== Sus scrofa ACSM3 acyl-CoA synthetase medium-chain family member 3 [ENSSSCP00000008387] ==

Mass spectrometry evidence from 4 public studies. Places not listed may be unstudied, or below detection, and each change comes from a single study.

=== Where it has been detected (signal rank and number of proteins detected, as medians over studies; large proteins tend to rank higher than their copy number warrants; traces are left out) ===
  kidney; #1600 of 3300 (1 study)
  left atrium; #2500 of 5200 (1 study)
  pancreas; #3400 of 6900 (1 study)
  right atrium; #3000 of 5200 (1 study)
  liver; #3700 of 5600 (1 study)

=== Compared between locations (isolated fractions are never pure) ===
  right atrium vs right ventricle, in heart tissue biopsies of pigs: quantified only in right atrium (n=3)